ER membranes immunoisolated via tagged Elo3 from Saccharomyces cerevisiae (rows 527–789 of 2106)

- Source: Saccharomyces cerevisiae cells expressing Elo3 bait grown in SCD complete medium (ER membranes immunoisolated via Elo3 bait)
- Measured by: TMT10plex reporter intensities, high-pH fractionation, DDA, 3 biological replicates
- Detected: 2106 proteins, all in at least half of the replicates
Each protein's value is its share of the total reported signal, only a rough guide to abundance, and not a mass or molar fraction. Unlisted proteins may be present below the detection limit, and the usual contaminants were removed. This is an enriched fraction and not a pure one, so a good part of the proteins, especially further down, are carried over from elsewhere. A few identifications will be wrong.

| gene | name | share (%) |
| --- | --- | --- |
| SRP101 | Signal recognition particle receptor subunit alpha homolog | 0.047 |
| PTM1 | Membrane protein PTM1 | 0.047 |
| TOP2 | DNA topoisomerase 2 | 0.047 |
| MST28 | Multicopy suppressor of SEC21 protein 28 | 0.046 |
| YPR114W | Uncharacterized TLC domain-containing protein YPR114W | 0.046 |
| CBP4 | Assembly factor CBP4 | 0.046 |
| RAX1 | Bud site selection protein RAX1 | 0.046 |
| MAK21 | Ribosome biogenesis protein MAK21 | 0.046 |
| YOS9 | Protein OS-9 homolog | 0.046 |
| MPS2 | Monopolar spindle protein 2 | 0.046 |
| RHO1 | GTP-binding protein RHO1 | 0.045 |
| YPT32 | GTP-binding protein YPT32/YPT11 | 0.045 |
| AGP2 | General amino acid permease AGP2 | 0.045 |
| MCM4 | DNA replication licensing factor MCM4 | 0.045 |
| TLG1 | t-SNARE affecting a late Golgi compartment protein 1 | 0.045 |
| PAM16 | Mitochondrial import inner membrane translocase subunit TIM16 | 0.045 |
| PSE1 | Importin subunit beta-3 | 0.045 |
| WSC2 | Cell wall integrity and stress response component 2 | 0.045 |
| ATP7 | ATP synthase subunit d, mitochondrial | 0.045 |
| LSB3 | LAS seventeen-binding protein 3 | 0.044 |
| STB6 | Protein STB6 | 0.044 |
| GRX6 | Monothiol glutaredoxin-6 | 0.044 |
| PIM1 | Lon protease homolog, mitochondrial | 0.044 |
| STH1 | Nuclear protein STH1/NPS1 | 0.044 |
| HOC1 | Putative glycosyltransferase HOC1 | 0.044 |
| RPL16A | Large ribosomal subunit protein uL13A | 0.044 |
| OM14 | Mitochondrial outer membrane protein OM14 | 0.044 |
| TOM5 | Mitochondrial import receptor subunit TOM5 | 0.044 |
| NUP170 | Nucleoporin NUP170 | 0.044 |
| FLC3 | Putative flavin carrier protein 3 | 0.044 |
| FMP52 | Protein FMP52, mitochondrial | 0.044 |
| IZH2 | ADIPOR-like receptor IZH2 | 0.043 |
| YBR056W | Uncharacterized glycosyl hydrolase YBR056W | 0.043 |
| TRE2 | Putative zinc metalloprotease TRE2 | 0.043 |
| BRO1 | Vacuolar-sorting protein BRO1 | 0.043 |
| EIS1 | Eisosome protein 1 | 0.043 |
| ITR1 | Myo-inositol transporter 1 | 0.043 |
| TAZ1 | Tafazzin | 0.043 |
| URB1 | Nucleolar pre-ribosomal-associated protein 1 | 0.043 |
| INO80 | Chromatin-remodeling ATPase INO80 | 0.043 |
| EMP46 | Protein EMP46 | 0.043 |
| OM45 | Mitochondrial outer membrane protein OM45 | 0.043 |
| NYV1 | Vacuolar v-SNARE NYV1 | 0.043 |
| YJR015W | Uncharacterized endoplasmic reticulum membrane protein YJR015W | 0.042 |
| RFT1 | Man(5)GlcNAc(2)-PP-dolichol translocation protein RFT1 | 0.042 |
| TOS7 | Uncharacterized membrane protein TOS7 | 0.042 |
| FAA1 | Long-chain-fatty-acid--CoA ligase 1 | 0.042 |
| GGC1 | Mitochondrial GTP/GDP carrier protein 1 | 0.042 |
| RPT6 | 26S proteasome regulatory subunit 8 homolog | 0.042 |
| VTC1 | Vacuolar transporter chaperone complex subunit 1 | 0.042 |
| CYR1 | Adenylate cyclase | 0.042 |
| RPL28 | Large ribosomal subunit protein uL15 | 0.042 |
| TRP5 | Tryptophan synthase | 0.042 |
| PKC1 | Protein kinase C-like 1 | 0.042 |
| MPD2 | Protein disulfide isomerase MPD2 | 0.042 |
| FPS1 | Glycerol uptake/efflux facilitator protein | 0.042 |
| KIN1 | Serine/threonine protein kinase KIN1 | 0.042 |
| YEH2 | Sterol esterase 2 | 0.042 |
| YIP3 | Prenylated Rab acceptor 1 | 0.042 |
| CDC1 | Cell division control protein 1 | 0.041 |
| CSC1 | Calcium permeable stress-gated cation channel 1 | 0.041 |
| ERV2 | FAD-linked sulfhydryl oxidase ERV2 | 0.041 |
| DNM1 | Dynamin-related protein DNM1 | 0.041 |
| DHH1 | ATP-dependent RNA helicase DHH1 | 0.041 |
| ATG40 | Autophagy-related protein 40 | 0.041 |
| CDC50 | Phospholipid-transporting ATPase accessory subunit CDC50 | 0.041 |
| TIM44 | Mitochondrial import inner membrane translocase subunit TIM44 | 0.041 |
| LAT1 | Dihydrolipoyllysine-residue acetyltransferase component of pyruvate dehydrogenase complex, mitochondrial | 0.041 |
| GLO3 | ADP-ribosylation factor GTPase-activating protein GLO3 | 0.041 |
| COX6 | Cytochrome c oxidase subunit 6, mitochondrial | 0.041 |
| GAP1 | General amino-acid permease GAP1 | 0.041 |
| KAP123 | Importin subunit beta-4 | 0.04 |
| CSF1 | Protein CSF1 | 0.04 |
| KHA1 | K(+)/H(+) antiporter 1 | 0.04 |
| STE24 | CAAX prenyl protease 1 | 0.04 |
| YPR063C | Uncharacterized protein YPR063C | 0.04 |
| POM34 | Nucleoporin POM34 | 0.04 |
| SUP45 | Eukaryotic peptide chain release factor subunit 1 | 0.04 |
| NDC1 | Nucleoporin NDC1 | 0.04 |
| RPS24A | Small ribosomal subunit protein eS24A | 0.04 |
| HSC82 | ATP-dependent molecular chaperone HSC82 | 0.04 |
| OST6 | Dolichyl-diphosphooligosaccharide--protein glycosyltransferase subunit OST6 | 0.04 |
| SEC5 | Exocyst complex component SEC5 | 0.04 |
| TVP38 | Golgi apparatus membrane protein TVP38 | 0.039 |
| RVB2 | RuvB-like protein 2 | 0.039 |
| TAF5 | SAGA complex/transcription factor TFIID complex subunit TAF5 | 0.039 |
| HXT7 | High-affinity hexose transporter HXT7 | 0.039 |
| CCT5 | T-complex protein 1 subunit epsilon | 0.039 |
| RVB1 | RuvB-like protein 1 | 0.039 |
| RER2 | Dehydrodolichyl diphosphate synthase complex subunit RER2 | 0.039 |
| MLP1 | Protein MLP1 | 0.039 |
| PHO87 | Inorganic phosphate transporter PHO87 | 0.039 |
| RSR1 | Ras-related protein RSR1 | 0.038 |
| MCX1 | ATP-dependent clpX-like chaperone, mitochondrial | 0.038 |
| BUD6 | Bud site selection protein 6 | 0.038 |
| XRN1 | 5'-3' exoribonuclease 1 | 0.038 |
| NCE102 | Non-classical export protein 2 | 0.038 |
| ZRG17 | Protein ZRG17 | 0.038 |
| CCT7 | T-complex protein 1 subunit eta | 0.038 |
| PDR15 | ATP-dependent permease PDR15 | 0.038 |
| CHD1 | Chromo domain-containing protein 1 | 0.038 |
| TIF35 | Eukaryotic translation initiation factor 3 subunit G | 0.038 |
| EMC3 | ER membrane protein complex subunit 3 | 0.038 |
| GTB1 | Glucosidase 2 subunit beta | 0.038 |
| SNL1 | HSP70 co-chaperone SNL1 | 0.038 |
| PAM17 | Presequence translocated-associated motor subunit PAM17, mitochondrial | 0.038 |
| ALG7 | UDP-N-acetylglucosamine--dolichyl-phosphate N-acetylglucosaminephosphotransferase | 0.038 |
| YCL012C | UPF0357 protein YCL012C | 0.038 |
| YRF1-1 | Y' element ATP-dependent helicase protein 1 copy 1 | 0.038 |
| TSC13 | Very-long-chain enoyl-CoA reductase | 0.037 |
| COX5B | Cytochrome c oxidase subunit 5B, mitochondrial | 0.037 |
| CSG2 | Mannosyl phosphorylinositol ceramide synthase regulatory protein CSG2 | 0.037 |
| APL6 | AP-3 complex subunit beta | 0.037 |
| YIF1 | Protein transport protein YIF1 | 0.037 |
| PFA4 | Palmitoyltransferase PFA4 | 0.037 |
| MIC60 | MICOS complex subunit MIC60 | 0.037 |
| SPT23 | Protein SPT23 | 0.037 |
| YEL043W | Uncharacterized protein YEL043W | 0.037 |
| AKR2 | Probable palmitoyltransferase AKR2 | 0.037 |
| ORM1 | Protein ORM1 | 0.037 |
| MDM1 | Structural protein MDM1 | 0.037 |
| MPS3 | Spindle pole body assembly component MPS3 | 0.037 |
| YBR126W-A | Uncharacterized protein YBR126W-A | 0.037 |
| PER1 | Protein PER1 | 0.037 |
| GYP5 | GTPase-activating protein GYP5 | 0.036 |
| EMA19 | Efficient mitochondria targeting-associated protein 19 | 0.036 |
| YFR006W | Uncharacterized peptidase YFR006W | 0.036 |
| COG6 | Conserved oligomeric Golgi complex subunit 6 | 0.036 |
| SGD1 | Suppressor of glycerol defect protein 1 | 0.036 |
| NUP145 | Nucleoporin NUP145 | 0.036 |
| TRA1 | SAGA complex/NuA4 acetyltransferase complex subunit TRA1 | 0.036 |
| ICE2 | Protein ICE2 | 0.036 |
| RPO31 | DNA-directed RNA polymerase III subunit RPC1 | 0.036 |
| PRS5 | Ribose-phosphate pyrophosphokinase 5 | 0.036 |
| PEX31 | Peroxisomal membrane protein PEX31 | 0.035 |
| ZRT2 | Zinc-regulated transporter 2 | 0.035 |
| TIM54 | Mitochondrial import inner membrane translocase subunit TIM54 | 0.035 |
| VPS21 | Vacuolar protein sorting-associated protein 21 | 0.035 |
| YHR078W | Uncharacterized protein YHR078W | 0.035 |
| RPA135 | DNA-directed RNA polymerase I subunit RPA135 | 0.035 |
| TRM1 | tRNA (guanine(26)-N(2))-dimethyltransferase, mitochondrial | 0.035 |
| SMC4 | Structural maintenance of chromosomes protein 4 | 0.035 |
| PEX22 | Peroxisome assembly protein 22 | 0.035 |
| OXP1 | 5-oxoprolinase | 0.035 |
| ADR1 | Regulatory protein ADR1 | 0.035 |
| MKT1 | Post-transcriptional regulator MKT1 | 0.035 |
| MLP2 | Protein MLP2 | 0.035 |
| FRA1 | Putative Xaa-Pro aminopeptidase FRA1 | 0.035 |
| SRV2 | Adenylyl cyclase-associated protein | 0.035 |
| SDH2 | Succinate dehydrogenase [ubiquinone] iron-sulfur subunit, mitochondrial | 0.035 |
| RIX7 | Ribosome biogenesis ATPase RIX7 | 0.035 |
| SCS22 | Vesicle-associated membrane protein-associated protein SCS22 | 0.034 |
| RHO5 | GTP-binding protein RHO5 | 0.034 |
| PET10 | Protein PET10 | 0.034 |
| FET4 | Low-affinity Fe(2+) transport protein | 0.034 |
| SCO2 | Protein SCO2, mitochondrial | 0.034 |
| ATH1 | Periplasmic acid trehalase ATH1 | 0.034 |
| CDC53 | Cell division control protein 53 | 0.034 |
| PER33 | Pore and endoplasmic reticulum protein of 33 kDa | 0.034 |
| YIP5 | Protein YIP5 | 0.033 |
| GNT1 | Glucose N-acetyltransferase 1 | 0.033 |
| MIC27 | MICOS complex subunit MIC27 | 0.033 |
| CDC25 | Cell division control protein 25 | 0.033 |
| CCC2 | Copper-transporting ATPase | 0.033 |
| NUP133 | Nucleoporin NUP133 | 0.033 |
| IRA1 | Inhibitory regulator protein IRA1 | 0.033 |
| CYT2 | Holocytochrome-c1 synthase | 0.033 |
| COX20 | Cytochrome c oxidase assembly protein COX20, mitochondrial | 0.033 |
| SKT5 | Chitin synthase regulator SKT5 | 0.033 |
| NUP84 | Nucleoporin NUP84 | 0.033 |
| GMC1 | Putative multicopper oxidase GMC1 | 0.033 |
| RPT1 | 26S proteasome regulatory subunit 7 homolog | 0.032 |
| SNF7 | Vacuolar-sorting protein SNF7 | 0.032 |
| GCD7 | Translation initiation factor eIF2B subunit beta | 0.032 |
| YCR061W | Uncharacterized membrane protein YCR061W | 0.032 |
| MIR1 | Mitochondrial phosphate carrier protein | 0.032 |
| PHO90 | Low-affinity phosphate transporter PHO90 | 0.032 |
| YKL063C | Uncharacterized protein YKL063C | 0.032 |
| FAR3 | Factor arrest protein 3 | 0.032 |
| AIM36 | Altered inheritance of mitochondria protein 36, mitochondrial | 0.032 |
| CCR4 | CCR4-Not complex 3'-5'-exoribonuclease subunit Ccr4 | 0.032 |
| VPS62 | Vacuolar protein sorting-associated protein 62 | 0.032 |
| RFC1 | Replication factor C subunit 1 | 0.032 |
| GUT2 | Glycerol-3-phosphate dehydrogenase, mitochondrial | 0.032 |
| MRH1 | Protein MRH1 | 0.032 |
| FCY2 | Purine-cytosine permease FCY2 | 0.032 |
| EHT1 | Medium-chain fatty acid ethyl ester synthase/esterase 2 | 0.032 |
| PLB1 | Lysophospholipase 1 | 0.031 |
| AMS1 | Alpha-mannosidase | 0.031 |
| SSO1 | Protein SSO1 | 0.031 |
| YMR155W | Uncharacterized membrane protein YMR155W | 0.031 |
| TMS1 | Membrane protein TMS1 | 0.031 |
| LAS21 | GPI ethanolamine phosphate transferase 2 | 0.031 |
| PHO91 | Low-affinity phosphate transporter PHO91 | 0.031 |
| STU2 | Protein STU2 | 0.031 |
| PAT1 | Deadenylation-dependent mRNA-decapping factor PAT1 | 0.031 |
| NMA111 | Pro-apoptotic serine protease NMA111 | 0.031 |
| EOS1 | N-glycosylation protein EOS1 | 0.031 |
| OSH7 | Oxysterol-binding protein homolog 7 | 0.031 |
| GCD6 | Translation initiation factor eIF2B subunit epsilon | 0.031 |
| SFT1 | Protein transport protein SFT1 | 0.031 |
| YME2 | Mitochondrial escape protein 2 | 0.031 |
| ALG13 | UDP-N-acetylglucosamine transferase subunit ALG13 | 0.031 |
| SMF1 | Manganese transporter SMF1 | 0.031 |
| ENP1 | Essential nuclear protein 1 | 0.031 |
| YMC2 | Carrier protein YMC2, mitochondrial | 0.031 |
| ARF2 | ADP-ribosylation factor 2 | 0.03 |
| RVS167 | Reduced viability upon starvation protein 167 | 0.03 |
| GCS1 | ADP-ribosylation factor GTPase-activating protein GCS1 | 0.03 |
| KRE5 | Killer toxin-resistance protein 5 | 0.03 |
| SAM37 | Sorting assembly machinery 37 kDa subunit | 0.03 |
| VNX1 | Low affinity vacuolar monovalent cation/H(+) antiporter | 0.03 |
| YDR476C | Uncharacterized protein YDR476C | 0.03 |
| DSC3 | DSC E3 ubiquitin ligase complex subunit 3 | 0.03 |
| ITR2 | Myo-inositol transporter 2 | 0.03 |
| SWH1 | Oxysterol-binding protein homolog 1 | 0.03 |
| UTP10 | U3 small nucleolar RNA-associated protein 10 | 0.03 |
| GCD2 | Translation initiation factor eIF2B subunit delta | 0.03 |
| NOG2 | Nucleolar GTP-binding protein 2 | 0.03 |
| OST1 | Dolichyl-diphosphooligosaccharide--protein glycosyltransferase subunit 1 | 0.03 |
| RHO3 | GTP-binding protein RHO3 | 0.03 |
| RRP3 | ATP-dependent rRNA helicase RRP3 | 0.03 |
| GSC2 | 1,3-beta-glucan synthase component GSC2 | 0.03 |
| NPA3 | GPN-loop GTPase 1 | 0.03 |
| EPT1 | Choline/ethanolaminephosphotransferase 1 | 0.03 |
| VID27 | Vacuolar import and degradation protein 27 | 0.03 |
| FAB1 | 1-phosphatidylinositol 3-phosphate 5-kinase FAB1 | 0.03 |
| SDA1 | Protein SDA1 | 0.03 |
| DGA1 | Diacylglycerol O-acyltransferase 1 | 0.03 |
| RPN7 | 26S proteasome regulatory subunit RPN7 | 0.03 |
| PEP3 | Vacuolar membrane protein PEP3 | 0.029 |
| UBP2 | Ubiquitin carboxyl-terminal hydrolase 2 | 0.029 |
| GIN4 | Serine/threonine-protein kinase GIN4 | 0.029 |
| GPI17 | GPI transamidase component GPI17 | 0.029 |
| MDL1 | ATP-dependent permease MDL1, mitochondrial | 0.029 |
| EFR3 | Protein EFR3 | 0.029 |
| SMC2 | Structural maintenance of chromosomes protein 2 | 0.029 |
| SMC3 | Structural maintenance of chromosomes protein 3 | 0.029 |
| RGD2 | Rho-GTPase-activating protein RGD2 | 0.029 |
| AVT4 | Vacuolar amino acid transporter 4 | 0.029 |
| DOP1 | Protein DOP1 | 0.029 |
| MET10 | Sulfite reductase [NADPH] flavoprotein component | 0.029 |
| QDR2 | Quinidine resistance protein 2 | 0.029 |
| SAC6 | Fimbrin | 0.029 |
| LCL2 | Long chronological lifespan protein 2 | 0.029 |
| TOM1 | E3 ubiquitin-protein ligase TOM1 | 0.029 |
| RPT2 | 26S proteasome regulatory subunit 4 homolog | 0.029 |
| SCY1 | Protein kinase-like protein SCY1 | 0.029 |
| SEN1 | Helicase SEN1 | 0.029 |
| ERG24 | Delta(14)-sterol reductase ERG24 | 0.029 |
| MIA40 | Mitochondrial intermembrane space import and assembly protein 40 | 0.028 |
| AXL2 | Axial budding pattern protein 2 | 0.028 |
| YND1 | Golgi apyrase | 0.028 |
| YGL108C | Uncharacterized protein YGL108C | 0.028 |
| NCA2 | Nuclear control of ATPase protein 2 | 0.028 |
| SHS1 | Seventh homolog of septin 1 | 0.028 |
| PPN1 | Endopolyphosphatase | 0.028 |
| GPR1 | G protein-coupled receptor GPR1 | 0.028 |
| MPO1 | 2-hydroxy-palmitic acid dioxygenase MPO1 | 0.028 |
| SEC24 | Protein transport protein SEC24 | 0.028 |
| RIP1 | Cytochrome b-c1 complex subunit Rieske, mitochondrial | 0.028 |
| RPT5 | 26S proteasome regulatory subunit 6A | 0.028 |
| RNR1 | Ribonucleoside-diphosphate reductase large chain 1 | 0.028 |